## Pre-RNA processing PIH1/Nop17 family protein (LDBPK_181250) in Leishmania donovani [E9BDV5]

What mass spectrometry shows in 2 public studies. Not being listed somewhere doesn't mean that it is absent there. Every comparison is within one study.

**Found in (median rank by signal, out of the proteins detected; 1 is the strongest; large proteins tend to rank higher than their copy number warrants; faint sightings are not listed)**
  cultured cells — no. 2200 of 5800 (2 studies, 1900 to 2400)
  axenic amastigotes — no. 1700 of 2500 (1 study)

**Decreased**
  24 h putrescine starvation vs putrescine-supplemented 0 h [Leishmania donovani ornithine decarboxylase deletion (del-odc) promastigotes]: 1.3× (n=3)
  48 h putrescine starvation vs putrescine-supplemented 0 h [Leishmania donovani ornithine decarboxylase deletion (del-odc) promastigotes]: 1.8× (n=3)